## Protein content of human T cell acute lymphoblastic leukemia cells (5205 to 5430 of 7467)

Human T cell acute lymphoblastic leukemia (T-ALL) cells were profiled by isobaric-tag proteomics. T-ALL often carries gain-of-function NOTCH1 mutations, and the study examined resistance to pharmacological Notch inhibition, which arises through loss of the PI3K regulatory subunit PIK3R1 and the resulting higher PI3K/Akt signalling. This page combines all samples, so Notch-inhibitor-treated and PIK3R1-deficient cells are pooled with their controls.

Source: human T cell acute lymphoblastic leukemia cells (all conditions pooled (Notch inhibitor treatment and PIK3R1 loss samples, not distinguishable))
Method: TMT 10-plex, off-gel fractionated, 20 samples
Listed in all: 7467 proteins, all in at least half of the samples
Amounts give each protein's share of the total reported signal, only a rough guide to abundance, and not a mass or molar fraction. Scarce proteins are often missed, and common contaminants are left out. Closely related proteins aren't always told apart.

| rank | gene | amount (ppm) | detected in |
| --- | --- | --- | --- |
| 5205 | GXYLT2 | 5 | 20/20 |
| 5206 | LPCAT4 | 5 | 20/20 |
| 5207 | IDUA | 5 | 20/20 |
| 5208 | SPG11 | 5 | 20/20 |
| 5209 | NCKIPSD | 5 | 20/20 |
| 5210 | NSMAF | 5 | 20/20 |
| 5211 | ABRAXAS1 | 5 | 20/20 |
| 5212 | ZNF136 | 5 | 20/20 |
| 5213 | KIF21A | 5 | 20/20 |
| 5214 | HDAC8 | 5 | 20/20 |
| 5215 | RAB23 | 5 | 20/20 |
| 5216 | CCDC85C | 5 | 20/20 |
| 5217 | PPRC1 | 5 | 20/20 |
| 5218 | SLC25A25 | 5 | 20/20 |
| 5219 | SELENOF | 4.9 | 20/20 |
| 5220 | LACTB | 4.9 | 20/20 |
| 5221 | MBIP | 4.9 | 20/20 |
| 5222 | MYC | 4.9 | 20/20 |
| 5223 | GPX1 | 4.9 | 20/20 |
| 5224 | AAGAB | 4.9 | 20/20 |
| 5225 | FBXO11 | 4.9 | 20/20 |
| 5226 | ZNF740 | 4.9 | 20/20 |
| 5227 | DTWD1 | 4.9 | 20/20 |
| 5228 | TINF2 | 4.9 | 20/20 |
| 5229 | NFKB2 | 4.9 | 20/20 |
| 5230 | TXNDC16 | 4.9 | 20/20 |
| 5231 | FBXO22 | 4.9 | 20/20 |
| 5232 | GRN | 4.9 | 20/20 |
| 5233 | TTYH3 | 4.9 | 20/20 |
| 5234 | COMMD3 | 4.9 | 20/20 |
| 5235 | SIRT3 | 4.9 | 20/20 |
| 5236 | PHF23 | 4.9 | 10/20 |
| 5237 | KHK | 4.9 | 20/20 |
| 5238 | TWNK | 4.9 | 20/20 |
| 5239 | BCL7C | 4.9 | 20/20 |
| 5240 | SEPTIN3 | 4.9 | 20/20 |
| 5241 | PLD3 | 4.9 | 20/20 |
| 5242 | TRUB2 | 4.9 | 20/20 |
| 5243 | MRPS18C | 4.9 | 20/20 |
| 5244 | ZNF776 | 4.8 | 20/20 |
| 5245 | INPP4A | 4.8 | 20/20 |
| 5246 | NECTIN1 | 4.8 | 20/20 |
| 5247 | NCAM1 | 4.8 | 20/20 |
| 5248 | CDC37L1 | 4.8 | 20/20 |
| 5249 | AP1AR | 4.8 | 20/20 |
| 5250 | BLTP1 | 4.8 | 20/20 |
| 5251 | POMGNT2 | 4.8 | 20/20 |
| 5252 | SMTN | 4.8 | 20/20 |
| 5253 | ZNF275 | 4.8 | 20/20 |
| 5254 | GPAA1 | 4.8 | 20/20 |
| 5255 | GPAT4 | 4.8 | 20/20 |
| 5256 | ZFAND1 | 4.8 | 20/20 |
| 5257 | ISG20 | 4.8 | 20/20 |
| 5258 | ARNT | 4.8 | 20/20 |
| 5259 | WDR81 | 4.8 | 20/20 |
| 5260 | ZFP62 | 4.8 | 20/20 |
| 5261 | ZSWIM8 | 4.8 | 20/20 |
| 5262 | KIAA0586 | 4.7 | 20/20 |
| 5263 | TRIM59-IFT80 | 4.7 | 20/20 |
| 5264 | CCDC66 | 4.7 | 20/20 |
| 5265 | GTF3A | 4.7 | 20/20 |
| 5266 | DONSON | 4.7 | 20/20 |
| 5267 | BABAM1 | 4.7 | 20/20 |
| 5268 | AHNAK | 4.7 | 20/20 |
| 5269 | LDLRAP1 | 4.7 | 20/20 |
| 5270 | FAM193B | 4.7 | 20/20 |
| 5271 | CMPK2 | 4.7 | 20/20 |
| 5272 | TRIOBP | 4.7 | 20/20 |
| 5273 | USP38 | 4.7 | 20/20 |
| 5274 | CENPS | 4.7 | 20/20 |
| 5275 | SETD1B | 4.7 | 20/20 |
| 5276 | LIMK1 | 4.7 | 20/20 |
| 5277 | MDM1 | 4.7 | 20/20 |
| 5278 | AMZ2 | 4.7 | 20/20 |
| 5279 | RTN4IP1 | 4.7 | 20/20 |
| 5280 | SENP5 | 4.7 | 20/20 |
| 5281 | MTMR12 | 4.7 | 20/20 |
| 5282 | PACSIN3 | 4.7 | 20/20 |
| 5283 | TMEM30A | 4.7 | 20/20 |
| 5284 | CREG1 | 4.7 | 20/20 |
| 5285 | EXO1 | 4.7 | 20/20 |
| 5286 | ANKRD50 | 4.7 | 20/20 |
| 5287 | PTAR1 | 4.7 | 20/20 |
| 5288 | RNASEL | 4.7 | 20/20 |
| 5289 | PDP2 | 4.7 | 20/20 |
| 5290 | METTL18 | 4.7 | 20/20 |
| 5291 | CBS | 4.6 | 20/20 |
| 5292 | NUDT4 | 4.6 | 20/20 |
| 5293 | COQ7 | 4.6 | 20/20 |
| 5294 | DDX26B | 4.6 | 20/20 |
| 5295 | SLA2 | 4.6 | 20/20 |
| 5296 | FBXO9 | 4.6 | 20/20 |
| 5297 | GCAT | 4.6 | 20/20 |
| 5298 | APP | 4.6 | 20/20 |
| 5299 | FAM117B | 4.6 | 20/20 |
| 5300 | ZNF672 | 4.6 | 20/20 |
| 5301 | RPAP1 | 4.6 | 20/20 |
| 5302 | TNRC6A | 4.6 | 20/20 |
| 5303 | STUB1 | 4.6 | 20/20 |
| 5304 | ARID5B | 4.6 | 20/20 |
| 5305 | FOXP4 | 4.6 | 20/20 |
| 5306 | MGAT1 | 4.6 | 20/20 |
| 5307 | ZNF184 | 4.6 | 20/20 |
| 5308 | POLR2D | 4.6 | 20/20 |
| 5309 | TIMM29 | 4.6 | 20/20 |
| 5310 | TBC1D20 | 4.6 | 20/20 |
| 5311 | C1orf21 | 4.6 | 20/20 |
| 5312 | FANCF | 4.6 | 20/20 |
| 5313 | ATG101 | 4.6 | 20/20 |
| 5314 | CLIP2 | 4.5 | 20/20 |
| 5315 | GPBP1L1 | 4.5 | 20/20 |
| 5316 | ZNF98 | 4.5 | 20/20 |
| 5317 | FUNDC1 | 4.5 | 20/20 |
| 5318 | MRPS24 | 4.5 | 20/20 |
| 5319 | INTS8 | 4.5 | 20/20 |
| 5320 | VMA12 | 4.5 | 20/20 |
| 5321 | SRF | 4.5 | 20/20 |
| 5322 | ATF3 | 4.5 | 20/20 |
| 5323 | RNF113A | 4.5 | 20/20 |
| 5324 | RNF187 | 4.5 | 20/20 |
| 5325 | NAA20 | 4.5 | 20/20 |
| 5326 | CAMKK2 | 4.5 | 20/20 |
| 5327 | ZNF445 | 4.5 | 20/20 |
| 5328 | NEURL4 | 4.5 | 20/20 |
| 5329 | KIFAP3 | 4.5 | 20/20 |
| 5330 | TMOD2 | 4.5 | 20/20 |
| 5331 | ING3 | 4.5 | 20/20 |
| 5332 | CEP120 | 4.5 | 20/20 |
| 5333 | SKI | 4.5 | 20/20 |
| 5334 | PET100 | 4.4 | 20/20 |
| 5335 | NET1 | 4.4 | 20/20 |
| 5336 | UBA52 | 4.4 | 20/20 |
| 5337 | BASP1 | 4.4 | 20/20 |
| 5338 | RC3H1 | 4.4 | 20/20 |
| 5339 | GTF2IRD1 | 4.4 | 20/20 |
| 5340 | WWP2 | 4.4 | 20/20 |
| 5341 | RAB29 | 4.4 | 20/20 |
| 5342 | DNAAF10 | 4.4 | 20/20 |
| 5343 | FAM204A | 4.4 | 20/20 |
| 5344 | RGPD8 | 4.4 | 20/20 |
| 5345 | PCYT2 | 4.4 | 20/20 |
| 5346 | PPP2R5E | 4.4 | 20/20 |
| 5347 | ORMDL3 | 4.4 | 20/20 |
| 5348 | SLC26A6 | 4.4 | 20/20 |
| 5349 | TIMM17B | 4.4 | 20/20 |
| 5350 | IFT122 | 4.4 | 20/20 |
| 5351 | ELP6 | 4.4 | 20/20 |
| 5352 | VAMP4 | 4.4 | 20/20 |
| 5353 | MAP3K2 | 4.4 | 20/20 |
| 5354 | ANAPC16 | 4.3 | 20/20 |
| 5355 | PPP1R12C | 4.3 | 20/20 |
| 5356 | VPS51 | 4.3 | 20/20 |
| 5357 | TROAP | 4.3 | 20/20 |
| 5358 | ITGB3BP | 4.3 | 20/20 |
| 5359 | ALKBH1 | 4.3 | 10/20 |
| 5360 | C9orf72 | 4.3 | 20/20 |
| 5361 | PGPEP1 | 4.3 | 20/20 |
| 5362 | CCNH | 4.3 | 20/20 |
| 5363 | RFX7 | 4.3 | 20/20 |
| 5364 | COMMD9 | 4.3 | 20/20 |
| 5365 | BLTP3B | 4.3 | 20/20 |
| 5366 | PCGF5 | 4.3 | 20/20 |
| 5367 | SAMD9L | 4.3 | 20/20 |
| 5368 | GRAMD1A | 4.3 | 20/20 |
| 5369 | TAPBPL | 4.3 | 20/20 |
| 5370 | MVB12A | 4.3 | 20/20 |
| 5371 | MAP9 | 4.3 | 20/20 |
| 5372 | MTRFR | 4.3 | 20/20 |
| 5373 | OPTN | 4.3 | 20/20 |
| 5374 | C1orf109 | 4.3 | 20/20 |
| 5375 | TRABD | 4.3 | 20/20 |
| 5376 | FAM117A | 4.3 | 20/20 |
| 5377 | ING1 | 4.2 | 20/20 |
| 5378 | UNC119 | 4.2 | 20/20 |
| 5379 | KBTBD11 | 4.2 | 20/20 |
| 5380 | RAB33A | 4.2 | 20/20 |
| 5381 | ARID3A | 4.2 | 20/20 |
| 5382 | NPM3 | 4.2 | 20/20 |
| 5383 | LIAS | 4.2 | 20/20 |
| 5384 | GPATCH3 | 4.2 | 20/20 |
| 5385 | MAU2 | 4.2 | 20/20 |
| 5386 | ZNF852 | 4.2 | 20/20 |
| 5387 | FBXO7 | 4.2 | 20/20 |
| 5388 | ALG1 | 4.2 | 20/20 |
| 5389 | MTUS1 | 4.2 | 20/20 |
| 5390 | KSR1 | 4.2 | 20/20 |
| 5391 | PRDM2 | 4.2 | 20/20 |
| 5392 | B3GNT2 | 4.2 | 20/20 |
| 5393 | CSNK1G2 | 4.2 | 20/20 |
| 5394 | RAB2B | 4.2 | 20/20 |
| 5395 | TUT1 | 4.2 | 20/20 |
| 5396 | ZNRF2 | 4.2 | 20/20 |
| 5397 | ZNF669 | 4.2 | 20/20 |
| 5398 | ZBED4 | 4.2 | 20/20 |
| 5399 | FBXL18 | 4.1 | 20/20 |
| 5400 | MED31 | 4.1 | 20/20 |
| 5401 | MAF1 | 4.1 | 20/20 |
| 5402 | ZNF106 | 4.1 | 20/20 |
| 5403 | IFT57 | 4.1 | 20/20 |
| 5404 | HOOK2 | 4.1 | 20/20 |
| 5405 | GPSM2 | 4.1 | 20/20 |
| 5406 | NOTCH3 | 4.1 | 20/20 |
| 5407 | PPP1R11 | 4.1 | 20/20 |
| 5408 | CARNMT1 | 4.1 | 20/20 |
| 5409 | ZNF8 | 4.1 | 20/20 |
| 5410 | ZNF317 | 4.1 | 20/20 |
| 5411 | PKD2 | 4.1 | 20/20 |
| 5412 | GCOM1 | 4.1 | 20/20 |
| 5413 | POLR3F | 4.1 | 20/20 |
| 5414 | MTNAP1 | 4.1 | 20/20 |
| 5415 | PRNP | 4.1 | 20/20 |
| 5416 | GPN1 | 4.1 | 20/20 |
| 5417 | FDX2 | 4.1 | 20/20 |
| 5418 | CFL2 | 4.1 | 20/20 |
| 5419 | ENO3 | 4.1 | 20/20 |
| 5420 | MAP4K2 | 4.1 | 20/20 |
| 5421 | RECQL4 | 4.1 | 20/20 |
| 5422 | PPP1R35 | 4.1 | 20/20 |
| 5423 | HOMEZ | 4.1 | 20/20 |
| 5424 | STXBP4 | 4.1 | 20/20 |
| 5425 | RAB24 | 4.1 | 20/20 |
| 5426 | FOXG1 | 4.1 | 20/20 |
| 5427 | RABL2B | 4 | 20/20 |
| 5428 | NCKAP5L | 4 | 20/20 |
| 5429 | PARP16 | 4 | 20/20 |
| 5430 | CCDC61 | 4 | 20/20 |